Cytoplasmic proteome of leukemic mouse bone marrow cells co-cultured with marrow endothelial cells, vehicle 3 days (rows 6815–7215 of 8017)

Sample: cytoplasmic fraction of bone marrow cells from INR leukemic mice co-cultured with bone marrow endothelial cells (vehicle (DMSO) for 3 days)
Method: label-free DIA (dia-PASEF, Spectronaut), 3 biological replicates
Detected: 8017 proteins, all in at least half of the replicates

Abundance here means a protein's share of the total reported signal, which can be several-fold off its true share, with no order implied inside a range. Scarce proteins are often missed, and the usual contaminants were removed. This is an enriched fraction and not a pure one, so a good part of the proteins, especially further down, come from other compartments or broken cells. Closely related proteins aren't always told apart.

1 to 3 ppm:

| Gene | Accession | Protein |
| --- | --- | --- |
| A2m | Q6GQT1 | Alpha-2-macroglobulin-P |
| Abcd4 | O89016 | Lysosomal cobalamin transporter ABCD4 |
| Acy3 | Q91XE4 | N-acyl-aromatic-L-amino acid amidohydrolase (carboxylate-forming) |
| Acyp2 | P56375 | Acylphosphatase-2 |
| Adck1 | Q9D0L4 | AarF domain-containing protein kinase 1 |
| Adipor1 | Q91VH1 | Adiponectin receptor protein 1 |
| Akna | Q80VW7 | Microtubule organization protein AKNA |
| Alms1 | Q8K4E0 | Centrosome-associated protein ALMS1 |
| Alpk1 | Q9CXB8 | Alpha-protein kinase 1 |
| Ankle1 | A8VU90 | Ankyrin repeat and LEM domain-containing protein 1 |
| Ankrd13c | Q3UX43 | Ankyrin repeat domain-containing protein 13C |
| Ankrd16 | A2AS55 | Ankyrin repeat domain-containing protein 16 |
| Antxr1 | Q9CZ52 | Anthrax toxin receptor 1 |
| Apba1 | B2RUJ5 | Amyloid-beta A4 precursor protein-binding family A member 1 |
| Apbb2 | Q9DBR4 | Amyloid beta precursor protein binding family B member 2 |
| Apool | Q78IK4 | MICOS complex subunit Mic27 |
| Arhgap19 | Q8BRH3 | Rho GTPase-activating protein 19 |
| Arhgap23 | Q69ZH9 | Rho GTPase-activating protein 23 |
| Arl5a | Q80ZU0 | ADP-ribosylation factor-like protein 5A |
| Asxl1 | P59598 | Polycomb group protein ASXL1 |
| Atp8a1 | P70704 | Phospholipid-transporting ATPase IA |
| Atpaf2 | Q91YY4 | ATP synthase mitochondrial F1 complex assembly factor 2 |
| Atrnl1 | Q6A051 | Attractin-like protein 1 |
| Bank1 | Q80VH0 | B-cell scaffold protein with ankyrin repeats |
| Banp | Q8VBU8 | Protein BANP |
| Bard1 | O70445 | BRCA1-associated RING domain protein 1 |
| Bbs9 | Q811G0 | Protein PTHB1 |
| Bclaf3 | A2AG58 | BCLAF1 and THRAP3 family member 3 |
| Bicra | F8VPZ9 | BRD4-interacting chromatin-remodeling complex-associated protein |
| Btrc | Q3ULA2 | F-box/WD repeat-containing protein 1A |
| Caap1 | Q8VDY9 | Caspase activity and apoptosis inhibitor 1 |
| Cables2 | Q8K3M5 | CDK5 and ABL1 enzyme substrate 2 |
| Camkk1 | Q8VBY2 | Calcium/calmodulin-dependent protein kinase kinase 1 |
| Card11 | Q8CIS0 | Caspase recruitment domain-containing protein 11 |
| Cass4 | Q08EC4 | Cas scaffolding protein family member 4 |
| Ccdc134 | Q8C7V8 | Coiled-coil domain-containing protein 134 |
| Ccdc28b | Q8CEG5 | Coiled-coil domain-containing protein 28B |
| Ccdc47 | Q9D024 | PAT complex subunit CCDC47 |
| Ccdc61 | Q3UJV1 | Centrosomal protein CCDC61 |
| Ccm2l | Q8VCC6 | Cerebral cavernous malformations 2 protein-like |
| Ccnc | Q62447 | Cyclin-C |
| Cd151 | O35566 | CD151 antigen |
| Cd33 | Q63994 | Myeloid cell surface antigen CD33 |
| Cd9 | P40240 | CD9 antigen |
| Cdadc1 | Q8BMD5 | Cytidine and dCMP deaminase domain-containing protein 1 |
| Cdca2 | Q14B71 | Cell division cycle-associated protein 2 |
| Cdkn2b | P55271 | Cyclin-dependent kinase 4 inhibitor B |
| Cenps | Q9D084 | Centromere protein S |
| Cep83 | Q9D5R3 | Centrosomal protein of 83 kDa |
| Cep85l | A0A1W2P884 | Centrosomal protein of 85 kDa-like |
| Cers6 | Q8C172 | Ceramide synthase 6 |
| Cfap97 | Q6ZPR1 | Cilia- and flagella-associated protein 97 |
| Cflar | O35732 | CASP8 and FADD-like apoptosis regulator |
| Chd6 | A3KFM7 | Chromodomain-helicase-DNA-binding protein 6 |
| Chst14 | Q80V53 | Carbohydrate sulfotransferase 14 |
| Clcc1 | Q99LI2 | Chloride channel CLIC-like protein 1 |
| Clptm1 | Q8VBZ3 | Putative lipid scramblase CLPTM1 |
| Cnksr3 | Q8BMA3 | Connector enhancer of kinase suppressor of ras 3 |
| Cnnm3 | Q32NY4 | Metal transporter CNNM3 |
| Cntrob | Q8CB62 | Centrobin |
| Cox15 | Q8BJ03 | Heme A synthase COX15 |
| Cox6a1 | P43024 | Cytochrome c oxidase subunit 6A1, mitochondrial |
| Cramp1 | Q6PG95 | Protein cramped-like |
| Crebbp | P45481 | Histone lysine acetyltransferase CREBBP |
| Crip2 | Q9DCT8 | Cysteine-rich protein 2 |
| Csf2ra | Q00941 | Granulocyte-macrophage colony-stimulating factor receptor subunit alpha |
| Csf2rb2 | P26954 | Interleukin-3 receptor class 2 subunit beta |
| Ctdnep1 | Q3TP92 | CTD nuclear envelope phosphatase 1 |
| Cuedc1 | Q8R3V6 | CUE domain-containing protein 1 |
| Cyb5r1 | Q9DB73 | NADH-cytochrome b5 reductase 1 |
| Cybc1 | Q3TYS2 | Cytochrome b-245 chaperone 1 |
| Daglb | Q91WC9 | Diacylglycerol lipase-beta |
| Dcp1b | Q3U564 | mRNA-decapping enzyme 1B |
| Ddx3y | Q62095 | ATP-dependent RNA helicase DDX3Y |
| Ddx59 | Q9DBN9 | Probable ATP-dependent RNA helicase DDX59 |
| Dennd11 | Q3UHG7 | DENN domain-containing protein 11 |
| Dennd5b | A2RSQ0 | DENN domain-containing protein 5B |
| Det1 | Q9D0A0 | DET1 homolog |
| Dhdds | Q99KU1 | Dehydrodolichyl diphosphate synthase complex subunit Dhdds |
| Dhrsx | Q8VBZ0 | Polyprenol dehydrogenase |
| Dhx34 | Q9DBV3 | Probable ATP-dependent RNA helicase DHX34 |
| Dhx40 | Q6PE54 | Probable ATP-dependent RNA helicase DHX40 |
| Dipk2a | Q3USZ8 | Divergent protein kinase domain 2A |
| Diras2 | Q5PR73 | GTP-binding protein Di-Ras2 |
| Disc1 | Q811T9 | Disrupted in schizophrenia 1 homolog |
| Dlg4 | Q62108 | Disks large homolog 4 |
| Dnaja3 | Q99M87 | DnaJ homolog subfamily A member 3, mitochondrial |
| Dnajb12 | Q9QYI4 | DnaJ homolog subfamily B member 12 |
| Dnajb5 | O89114 | DnaJ homolog subfamily B member 5 |
| Dnajc16 | Q80TN4 | DnaJ homolog subfamily C member 16 |
| Donson | Q9QXP4 | Protein downstream neighbor of Son |
| Dtx2 | Q8R3P2 | Probable E3 ubiquitin-protein ligase DTX2 |
| Edem3 | Q2HXL6 | ER degradation-enhancing alpha-mannosidase-like protein 3 |
| Elf4 | Q9Z2U4 | ETS-related transcription factor Elf-4 |
| Elk3 | P41971 | ETS domain-containing protein Elk-3 |
| Eml1 | Q05BC3 | Echinoderm microtubule-associated protein-like 1 |
| Entpd5 | Q9WUZ9 | Ectonucleoside triphosphate diphosphohydrolase 5 |
| Entpd6 | Q3U0P5 | Ectonucleoside triphosphate diphosphohydrolase 6 |
| Erf | P70459 | ETS domain-containing transcription factor ERF |
| Ergic2 | Q9CR89 | Endoplasmic reticulum-Golgi intermediate compartment protein 2 |
| Ern1 | Q9EQY0 | Serine/threonine-protein kinase/endoribonuclease IRE1 |
| Fam185a | Q7TPD2 | Protein FAM185A |
| Fam193b | Q3U2K0 | Protein FAM193B |
| Fan1 | Q69ZT1 | Fanconi-associated nuclease 1 |
| Fbln2 | P37889 | Fibulin-2 |
| Fbxl3 | Q8C4V4 | F-box/LRR-repeat protein 3 |
| Fcgr3 | P08508 | Low affinity immunoglobulin gamma Fc region receptor III |
| Fem1c | Q8CEF1 | Protein fem-1 homolog C |
| Fnbp1l | Q8K012 | Formin-binding protein 1-like |
| Foxc2 | Q61850 | Forkhead box protein C2 |
| Foxj2 | Q9ES18 | Forkhead box protein J2 |
| Fundc2 | Q9D6K8 | FUN14 domain-containing protein 2 |
| Furin | P23188 | Furin |
| Gab1 | Q9QYY0 | GRB2-associated-binding protein 1 |
| Galnt7 | Q80VA0 | N-acetylgalactosaminyltransferase 7 |
| Gchfr | P99025 | GTP cyclohydrolase 1 feedback regulatory protein |
| Ggcx | Q9QYC7 | Vitamin K-dependent gamma-carboxylase |
| Gimap5/Gimap3 | Q8BWF2 | GTPase IMAP family member 5 |
| Gimap9 | G3X987 | GTPase IMAP family member 9 |
| Gle1 | Q8R322 | mRNA export factor GLE1 |
| Gna12 | P27600 | Guanine nucleotide-binding protein subunit alpha-12 |
| Gnb1l | Q9EQ15 | Guanine nucleotide-binding protein subunit beta-like protein 1 |
| Gnpat | P98192 | Dihydroxyacetone phosphate acyltransferase |
| Gprasp3 | Q6PB60 | G protein-coupled receptor associated sorting protein 3 |
| Gramd1a | Q8VEF1 | Protein Aster-A |
| Grb10 | Q60760 | Growth factor receptor-bound protein 10 |
| Grk5 | Q8VEB1 | G protein-coupled receptor kinase 5 |
| Gsta3 | P30115 | Glutathione S-transferase A3 |
| Gstt1 | Q64471 | Glutathione S-transferase theta-1 |
| H2-Aa | P14434 | H-2 class II histocompatibility antigen, A-B alpha chain |
| Habp4 | Q9JKS5 | Intracellular hyaluronan-binding protein 4 |
| Harbi1 | Q8BR93 | Putative nuclease HARBI1 |
| Haspin | Q9Z0R0 | Serine/threonine-protein kinase haspin |
| Hccs | P53702 | Holocytochrome c-type synthase |
| Hexd | Q3U4H6 | Hexosaminidase D |
| Hipk1 | O88904 | Homeodomain-interacting protein kinase 1 |
| Ift46 | Q9DB07 | Intraflagellar transport protein 46 homolog |
| Ift88 | Q61371 | Intraflagellar transport protein 88 homolog |
| Ikbip | Q9DBZ1 | Inhibitor of nuclear factor kappa-B kinase-interacting protein |
| Il17ra | Q60943 | Interleukin-17 receptor A |
| Il17rd | Q8JZL1 | Interleukin-17 receptor D |
| Il2rg | P34902 | Cytokine receptor common subunit gamma |
| Ing3 | Q8VEK6 | Inhibitor of growth protein 3 |
| Ino80 | Q6ZPV2 | Chromatin-remodeling ATPase INO80 |
| Ip6k2 | Q80V72 | Inositol hexakisphosphate kinase 2 |
| Irag2 | Q60664 | Inositol 1,4,5-triphosphate receptor associated 2 |
| Irgm2 | A0A140LIF8 | Immunity-related GTPase family M protein 2 |
| Itgax | Q9QXH4 | Integrin alpha-X |
| Itgb5 | O70309 | Integrin beta-5 |
| Itm2c | Q91VK4 | Integral membrane protein 2C |
| Itpr1 | P11881 | Inositol 1,4,5-trisphosphate-gated calcium channel ITPR1 |
| Jagn1 | Q5XKN4 | Protein jagunal homolog 1 |
| Kat6a | Q8BZ21 | Histone acetyltransferase KAT6A |
| Kdsr | Q6GV12 | 3-ketodihydrosphingosine reductase |
| Kiaa0232 | Q80U59 | Uncharacterized protein KIAA0232 |
| Kif5a | P33175 | Kinesin heavy chain isoform 5A |
| Kiz | Q3UXL4 | Centrosomal protein kizuna |
| Klra4 | Q60651 | Killer cell lectin-like receptor 4 |
| Kmt2a | P55200 | Histone-lysine N-methyltransferase 2A |
| Kmt5b | Q3U8K7 | Histone-lysine N-methyltransferase KMT5B |
| Lactb | Q9EP89 | Serine beta-lactamase-like protein LACTB, mitochondrial |
| Lamc1 | P02468 | Laminin subunit gamma-1 |
| Lats2 | Q7TSJ6 | Serine/threonine-protein kinase LATS2 |
| Lbp | Q61805 | Lipopolysaccharide-binding protein |
| Ldaf1 | Q922Z1 | Lipid droplet assembly factor 1 |
| Leng9 | Q8BTN6 | Leukocyte receptor cluster member 9 |
| Letmd1 | Q924L1 | LETM1 domain-containing protein 1 |
| Llgl2 | Q3TJ91 | LLGL scribble cell polarity complex component 2 |
| Lmf2 | Q8C3X8 | Lipase maturation factor 2 |
| Lmo3/Lmo1 | Q8BZL8 | LIM domain only protein 3 |
| Loxl2 | P58022 | Lysyl oxidase homolog 2 |
| Lpgat1 | Q91YX5 | Acyl-CoA:lysophosphatidylglycerol acyltransferase 1 |
| Lrrc58 | Q3UGP9 | Leucine-rich repeat-containing protein 58 |
| Ly75 | Q60767 | Lymphocyte antigen 75 |
| Maco1 | Q7TQE6 | Macoilin |
| Maip1 | Q8BHE8 | m-AAA protease-interacting protein 1, mitochondrial |
| Malsu1 | Q9CWV0 | Mitochondrial assembly of ribosomal large subunit protein 1 |
| Man2a2 | Q8BRK9 | Alpha-mannosidase 2x |
| Manea | Q6NXH2 | Glycoprotein endo-alpha-1,2-mannosidase |
| Map1a | Q9QYR6 | Microtubule-associated protein 1A |
| Mars2 | Q499X9 | Methionine--tRNA ligase, mitochondrial |
| Mbd6 | Q3TY92 | Methyl-CpG-binding domain protein 6 |
| Mboat2 | Q8R3I2 | Membrane-bound glycerophospholipid O-acyltransferase 2 |
| Mcph1 | Q7TT79 | Microcephalin |
| Mex3d | Q3UE17 | RNA-binding protein MEX3D |
| Mfn1 | Q811U4 | Mitofusin-1 |
| Mgat4b | Q812F8 | Alpha-1,3-mannosyl-glycoprotein 4-beta-N-acetylglucosaminyltransferase B |
| Micu2 | Q8CD10 | Calcium uptake protein 2, mitochondrial |
| Mis18bp1 | Q80WQ8 | Mis18-binding protein 1 |
| Mmadhc | Q99LS1 | Cobalamin trafficking protein CblD |
| Mmp8 | O70138 | Neutrophil collagenase |
| MNCb-2990 | Q9JJ93 | Uncharacterized protein C14orf119 homolog |
| Mpp7 | Q8BVD5 | MAGUK p55 subfamily member 7 |
| Mrpl13 | Q9D1P0 | Large ribosomal subunit protein uL13m |
| Mrpl16 | Q99N93 | Large ribosomal subunit protein uL16m |
| Mrpl19 | Q9D338 | Large ribosomal subunit protein bL19m |
| Mrpl34 | Q99N91 | Large ribosomal subunit protein bL34m |
| Mrpl44 | Q9CY73 | Large ribosomal subunit protein mL44 |
| Mrpl48 | Q8JZS9 | Large ribosomal subunit protein mL48 |
| Mrpl49 | Q9CQ40 | Large ribosomal subunit protein mL49 |
| Mrps11 | Q9DCA2 | Small ribosomal subunit protein uS11m |
| Mrps27 | Q8BK72 | Small ribosomal subunit protein mS27 |
| Mrps35 | Q8BJZ4 | Small ribosomal subunit protein mS35 |
| Msl3 | Q9WVG9 | MSL complex subunit 3 |
| Msrb3 | Q8BU85 | Methionine-R-sulfoxide reductase B3, mitochondrial |
| Mtif2 | Q91YJ5 | Translation initiation factor IF-2, mitochondrial |
| Mtnd1 | P03888 | NADH-ubiquinone oxidoreductase chain 1 |
| Mtpap | Q9D0D3 | Poly(A) RNA polymerase, mitochondrial |
| Mtres1 | Q9CQF4 | Mitochondrial transcription rescue factor 1 |
| Mttp | O08601 | Microsomal triglyceride transfer protein large subunit |
| Ndufa11 | Q9D8B4 | NADH dehydrogenase [ubiquinone] 1 alpha subcomplex subunit 11 |
| Ndufa7 | Q9Z1P6 | NADH dehydrogenase [ubiquinone] 1 alpha subcomplex subunit 7 |
| Ndufaf3 | Q9JKL4 | NADH dehydrogenase [ubiquinone] 1 alpha subcomplex assembly factor 3 |
| Ndufb1 | P0DN34 | NADH dehydrogenase [ubiquinone] 1 beta subcomplex subunit 1 |
| Net1 | Q9Z206 | Neuroepithelial cell-transforming gene 1 protein |
| Nfat5 | Q9WV30 | Nuclear factor of activated T-cells 5 |
| Nfe2 | Q07279 | Transcription factor NF-E2 45 kDa subunit |
| Nlrp9c | Q66X01 | NACHT, LRR and PYD domains-containing protein 9C |
| Nlrx1 | Q3TL44 | NLR family member X1 |
| Nnmt | O55239 | Nicotinamide N-methyltransferase |
| Nnt | Q61941 | NAD(P) transhydrogenase, mitochondrial |
| Nod1 | Q8BHB0 | Nucleotide-binding oligomerization domain-containing protein 1 |
| Nos1ap | Q9D3A8 | Carboxyl-terminal PDZ ligand of neuronal nitric oxide synthase protein |
| Notch2 | O35516 | Neurogenic locus notch homolog protein 2 |
| Nphp1 | Q9QY53 | Nephrocystin-1 |
| Nprl2 | Q9WUE4 | GATOR1 complex protein NPRL2 |
| Nr2f6 | P43136 | Nuclear receptor subfamily 2 group F member 6 |
| Nsmce2 | Q91VT1 | E3 SUMO-protein ligase NSE2 |
| Nudt8 | Q9CR24 | Mitochondrial coenzyme A diphosphatase NUDT8 |
| Nus1 | Q99LJ8 | Dehydrodolichyl diphosphate synthase complex subunit Nus1 |
| Odf2 | A3KGV1 | Outer dense fiber protein 2 |
| Os9 | Q8K2C7 | Protein OS-9 |
| Oscp1 | Q8BHW2 | Protein OSCP1 |
| Otub2 | Q9CQX0 | Ubiquitin thioesterase OTUB2 |
| Oxnad1 | Q8VE38 | Oxidoreductase NAD-binding domain-containing protein 1 |
| Pcbp3 | P57722 | Poly(rC)-binding protein 3 |
| Pcdh12 | O55134 | Protocadherin-12 |
| Pcgf1 | Q8R023 | Polycomb group RING finger protein 1 |
| Pde7a | P70453 | High affinity 3',5'-cyclic-AMP phosphodiesterase 7A |
| Pex1 | Q5BL07 | Peroxisomal ATPase PEX1 |
| Pfkfb1 | P70266 | 6-phosphofructo-2-kinase/fructose-2,6-bisphosphatase 1 |
| Pgam2 | O70250 | Phosphoglycerate mutase 2 |
| Pheta1 | Q8BH49 | Sesquipedalian-1 |
| Phldb2 | Q8K1N2 | Pleckstrin homology-like domain family B member 2 |
| Pi16 | Q9ET66 | Peptidase inhibitor 16 |
| Pi4k2b | Q8CBQ5 | Phosphatidylinositol 4-kinase type 2-beta |
| Piezo1 | E2JF22 | Piezo-type mechanosensitive ion channel component 1 |
| Pip5k1a | P70182 | Phosphatidylinositol 4-phosphate 5-kinase type-1 alpha |
| Pisd | Q8BSF4 | Phosphatidylserine decarboxylase proenzyme, mitochondrial |
| Pkib | Q04758 | cAMP-dependent protein kinase inhibitor beta |
| Pkn3 | Q8K045 | Serine/threonine-protein kinase N3 |
| Plaur | P35456 | Urokinase plasminogen activator surface receptor |
| Plekhg2 | Q6KAU7 | Pleckstrin homology domain-containing family G member 2 |
| Plekhg3 | Q4VAC9 | Pleckstrin homology domain-containing family G member 3 |
| Plekhj1 | Q9D240 | Pleckstrin homology domain-containing family J member 1 |
| Plk4 | Q64702 | Serine/threonine-protein kinase PLK4 |
| Plvap | Q91VC4 | Plasmalemma vesicle-associated protein |
| Pnpla6 | Q3TRM4 | Patatin-like phospholipase domain-containing protein 6 |
| Poc1a | Q8JZX3 | POC1 centriolar protein homolog A |
| Polg | P54099 | DNA polymerase subunit gamma-1 |
| Poli | Q6R3M4 | DNA polymerase iota |
| Pon2 | Q62086 | Serum paraoxonase/arylesterase 2 |
| Pon3 | Q62087 | Serum paraoxonase/lactonase 3 |
| Pphln1 | Q8K2H1 | Periphilin-1 |
| Prag1 | Q571I4 | Inactive tyrosine-protein kinase PRAG1 |
| Pros1 | Q08761 | Vitamin K-dependent protein S |
| Ptdss1 | Q99LH2 | Phosphatidylserine synthase 1 |
| Ptk7 | Q8BKG3 | Inactive tyrosine-protein kinase 7 |
| Ptpn21 | Q62136 | Tyrosine-protein phosphatase non-receptor type 21 |
| Ptprj | Q64455 | Receptor-type tyrosine-protein phosphatase eta |
| Ptprs | B0V2N1 | Receptor-type tyrosine-protein phosphatase S |
| Pycr1 | Q922W5 | Pyrroline-5-carboxylate reductase 1, mitochondrial |
| Q3TEI4 | Q3TEI4 | Uncharacterized protein C15orf39 homolog |
| Q8C708 | Q8C708 | Transmembrane protein C16orf54 homolog |
| Q8R3Y5 | Q8R3Y5 | Uncharacterized protein C19orf47 homolog |
| Rab11a | P62492 | Ras-related protein Rab-11A |
| Rabl2 | E9Q9D5 | Rab-like protein 2A |
| Raet1b | O08603 | Retinoic acid early-inducible protein 1-beta |
| Ranbp6 | Q8BIV3 | Ran-binding protein 6 |
| Rap2a | Q80ZJ1 | Ras-related protein Rap-2a |
| Rars2 | Q3U186 | Probable arginine--tRNA ligase, mitochondrial |
| Rassf7 | Q9DD19 | Ras association domain-containing protein 7 |
| Rbm34 | Q8C5L7 | RNA-binding protein 34 |
| Rbpms | Q9WVB0 | RNA-binding protein with multiple splicing |
| Rcbtb1 | Q6NXM2 | RCC1 and BTB domain-containing protein 1 |
| Rcc1l | Q9CYF5 | RCC1-like G exchanging factor-like protein |
| Rdh14 | Q9ERI6 | Retinol dehydrogenase 14 |
| Ren1 | P06281 | Renin-1 |
| Reps2 | Q80XA6 | RalBP1-associated Eps domain-containing protein 2 |
| Rfx1 | P48377 | MHC class II regulatory factor RFX1 |
| Rfx2 | P48379 | DNA-binding protein RFX2 |
| Rgl1 | Q60695 | Ral guanine nucleotide dissociation stimulator-like 1 |
| Rhbdd2 | Q8VEK2 | Rhomboid domain-containing protein 2 |
| Rmi1 | Q9D4G9 | RecQ-mediated genome instability protein 1 |
| Rnf149 | Q3U2C5 | E3 ubiquitin-protein ligase RNF149 |
| Rnf168 | Q80XJ2 | E3 ubiquitin-protein ligase RNF168 |
| Rnf6 | Q9DBU5 | E3 ubiquitin-protein ligase RNF6 |
| Rpf1 | Q7TND5 | Ribosome production factor 1 |
| Rpusd1 | Q8VCZ8 | RNA pseudouridylate synthase domain-containing protein 1 |
| Rragb | Q6NTA4 | Ras-related GTP-binding protein B |
| Rtn4ip1 | Q924D0 | NAD(P)H oxidoreductase RTN4IP1, mitochondrial |
| Rtp4 | Q9ER80 | Receptor-transporting protein 4 |
| Rubcnl | Q3TD16 | Protein associated with UVRAG as autophagy enhancer |
| Rybp | Q8CCI5 | RING1 and YY1-binding protein |
| Sars2 | Q9JJL8 | Serine--tRNA ligase, mitochondrial |
| Scd2 | P13011 | Stearoyl-CoA desaturase 2 |
| Sclt1 | G5E861 | Sodium channel and clathrin linker 1 |
| Selenok | Q9JLJ1 | Selenoprotein K |
| Selenow | P63300 | Selenoprotein W |
| Serpinb8 | O08800 | Serpin B8 |
| Setd1b | Q8CFT2 | Histone-lysine N-methyltransferase SETD1B |
| Shb | Q6PD21 | SH2 domain-containing adapter protein B |
| Shld2 | Q3UEN2 | Shieldin complex subunit 2 |
| Shtn1 | Q8K2Q9 | Shootin-1 |
| Sigirr | Q9JLZ8 | Single Ig IL-1-related receptor |
| Slain1 | Q68FF7 | SLAIN motif-containing protein 1 |
| Slc12a7 | Q9WVL3 | Solute carrier family 12 member 7 |
| Slc1a4 | O35874 | Neutral amino acid transporter A |
| Slc25a10 | Q9QZD8 | Mitochondrial dicarboxylate carrier |
| Slc25a17 | O70579 | Peroxisomal membrane protein PMP34 |
| Slc30a5 | Q8R4H9 | Proton-coupled zinc antiporter SLC30A5 |
| Slc9a6 | A1L3P4 | Sodium/hydrogen exchanger 6 |
| Slx4ip | Q9D7Y9 | Protein SLX4IP |
| Smpd2 | O70572 | Sphingomyelin phosphodiesterase 2 |
| Snx13 | Q6PHS6 | Sorting nexin-13 |
| Snx7 | Q9CY18 | Sorting nexin-7 |
| Soat1 | Q61263 | Sterol O-acyltransferase 1 |
| Sox17 | Q61473 | Transcription factor SOX-17 |
| Sp2 | Q9D2H6 | Transcription factor Sp2 |
| Spata6 | Q3U6K5 | Spermatogenesis-associated protein 6 |
| Spice1 | Q8C804 | Spindle and centriole-associated protein 1 |
| Sppl2a | Q9JJF9 | Signal peptide peptidase-like 2A |
| Srp19 | Q9D7A6 | Signal recognition particle 19 kDa protein |
| St8sia4 | Q64692 | CMP-N-acetylneuraminate-poly-alpha-2,8-sialyltransferase |
| Surf1 | P09925 | Surfeit locus protein 1 |
| Synj2bp | Q9D6K5 | Synaptojanin-2-binding protein |
| Sypl1 | O09117 | Synaptophysin-like protein 1 |
| Sytl4 | Q9R0Q1 | Synaptotagmin-like protein 4 |
| Taf11 | Q99JX1 | Transcription initiation factor TFIID subunit 11 |
| Taf5 | Q8C092 | Transcription initiation factor TFIID subunit 5 |
| Taf7 | Q9R1C0 | Transcription initiation factor TFIID subunit 7 |
| Tamm41 | Q3TUH1 | Phosphatidate cytidylyltransferase, mitochondrial |
| Tasp1 | Q8R1G1 | Threonine aspartase 1 |
| Tbc1d32 | Q3URV1 | Protein broad-minded |
| Tefm | Q5SSK3 | Transcription elongation factor, mitochondrial |
| Tent5a | D3Z5S8 | Terminal nucleotidyltransferase 5A |
| Terf2 | O35144 | Telomeric repeat-binding factor 2 |
| Tgfbr3 | O88393 | Transforming growth factor beta receptor type 3 |
| Thsd1 | Q9JM61 | Thrombospondin type-1 domain-containing protein 1 |
| Timm10b | Q9WV96 | Mitochondrial import inner membrane translocase subunit Tim10 B |
| Timp2 | P25785 | Metalloproteinase inhibitor 2 |
| Tlr2 | Q9QUN7 | Toll-like receptor 2 |
| Tmem11 | Q8BK08 | Transmembrane protein 11, mitochondrial |
| Tmem119 | Q8R138 | Transmembrane protein 119 |
| Tmem126a | Q9D8Y1 | Transmembrane protein 126A |
| Tmem135 | Q9CYV5 | Transmembrane protein 135 |
| Tmem214 | Q8BM55 | Transmembrane protein 214 |
| Tmem245 | B1AZA5 | Transmembrane protein 245 |
| Tmem68 | Q9D850 | DGAT1/2-independent enzyme synthesizing storage lipids |
| Tmf1 | B9EKI3 | TATA element modulatory factor |
| Tnfrsf1a | P25118 | Tumor necrosis factor receptor superfamily member 1A |
| Topors | Q80Z37 | E3 ubiquitin-protein ligase Topors |
| Tpst2 | O88856 | Protein-tyrosine sulfotransferase 2 |
| Traf3ip1 | Q149C2 | TRAF3-interacting protein 1 |
| Trim36 | Q80WG7 | E3 ubiquitin-protein ligase Trim36 |
| Trim68 | Q8K243 | E3 ubiquitin-protein ligase TRIM68 |
| Trim8 | Q99PJ2 | E3 ubiquitin-protein ligase TRIM8 |
| Trmt10c | Q3UFY8 | tRNA methyltransferase 10 homolog C |
| Tspan7 | Q62283 | Tetraspanin-7 |
| Tspyl2 | Q7TQI8 | Testis-specific Y-encoded-like protein 2 |
| Tstd3 | Q9D0B5 | Thiosulfate sulfurtransferase/rhodanese-like domain-containing protein 3 |
| Tubd1 | Q9R1K7 | Tubulin delta chain |
| Tulp3 | O88413 | Tubby-related protein 3 |
| Tusc1 | Q673H1 | Tumor suppressor candidate gene 1 protein homolog |
| Ube2j1 | Q9JJZ4 | Ubiquitin-conjugating enzyme E2 J1 |
| Ube2j2 | Q6P073 | Ubiquitin-conjugating enzyme E2 J2 |
| Ubn1 | Q4G0F8 | Ubinuclein-1 |
| Ubox5 | Q925F4 | RING finger protein 37 |
| Ubxn2a | Q99KJ0 | UBX domain-containing protein 2A |
| Unkl | Q5FWH2 | Putative E3 ubiquitin-protein ligase UNKL |
| Uqcc1 | Q9CWU6 | Ubiquinol-cytochrome c reductase complex assembly factor 1 |
| Uqcrq | Q9CQ69 | Cytochrome b-c1 complex subunit 8 |
| Urb1 | Q571H0 | Nucleolar pre-ribosomal-associated protein 1 |
| Use1 | Q9CQ56 | Vesicle transport protein USE1 |
| Ushbp1 | Q8R370 | Harmonin-binding protein USHBP1 |
| Usp46 | P62069 | Ubiquitin carboxyl-terminal hydrolase 46 |
| Vcam1 | P29533 | Vascular cell adhesion protein 1 |
| Wdr46 | Q9Z0H1 | WD repeat-containing protein 46 |
| Wdr90 | Q6ZPG2 | WD repeat-containing protein 90 |
| Xrcc5 | P27641 | X-ray repair cross-complementing protein 5 |
| Xxylt1 | Q3U4G3 | Xyloside xylosyltransferase 1 |
| Yipf6 | Q8BR70 | Protein YIPF6 |
| Yju2b | Q9D516 | Probable splicing factor YJU2B |
| Zbtb11 | G5E8B9 | Zinc finger and BTB domain-containing protein 11 |
| Zcchc9 | Q8R1J3 | Zinc finger CCHC domain-containing protein 9 |
| Zfp36l1 | P23950 | mRNA decay activator protein ZFP36L1 |
| Zmat5 | Q9CQR5 | Zinc finger matrin-type protein 5 |
| Znf628 | Q8CJ78 | Zinc finger protein 628 |
| Znf655 | Q9CZP3 | Zinc finger protein 655 |
| Znf746 | Q3U133 | Zinc finger protein 746 |
| Zrsr2 | Q62377 | U2 small nuclear ribonucleoprotein auxiliary factor 35 kDa subunit-related protein 2 |